Chaperone protein YcdY (ycdY) in Escherichia coli [P75915]

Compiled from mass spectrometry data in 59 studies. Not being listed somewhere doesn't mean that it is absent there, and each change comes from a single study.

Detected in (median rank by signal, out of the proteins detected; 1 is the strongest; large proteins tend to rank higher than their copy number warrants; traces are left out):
* adhered cells	#530 of 1000 (1 study)
* biofilm	#760 of 2100 (2 studies, 490 to 1000)
* cultured cells	#730 of 1800 (51 studies, middle half 620 to 880)
* cultured cells (Escherichia coli with Escherichia phage hildybeyeler)	#850 of 2400 (1 study)
* cultured cells (Escherichia coli with Piromyces finnis)	#700 of 1600 (1 study)
* cultured cells (Escherichia coli with Eggerthella lenta)	#640 of 1300 (1 study)
* cultured cells (Escherichia coli with Escherichia virus T7)	#1200 of 2700 (1 study)

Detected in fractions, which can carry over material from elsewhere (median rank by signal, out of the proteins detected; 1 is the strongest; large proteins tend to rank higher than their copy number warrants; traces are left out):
* cultured cells, soluble fraction	#480 of 2100 (1 study)
* cultured cells, insoluble fraction	#600 of 2100 (1 study)

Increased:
* Escherichia coli BW25113 cells grown anaerobically in LB with nitrate; mnmA deletion vs wild type: 1.6x (n=3)
* human SNU-C5 colorectal cancer cells; EPEC-2 infection (2 h) vs uninfected: 17x (n=2)
* human SNU-C5 colorectal cancer cells; EPEC-1 TirAA infection (2 h) vs uninfected: 25x (n=2)

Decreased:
* Escherichia coli K-12 MG1655 cultures; 5x rnpA49 amplification vs rnpA49 parent, both at 30 C: 1.3x (n=2)

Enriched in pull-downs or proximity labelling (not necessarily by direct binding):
* soluble lysate of Escherichia coli on Ni-NTA columns; Resc4 pull-down vs column without bait: 47x (n=2)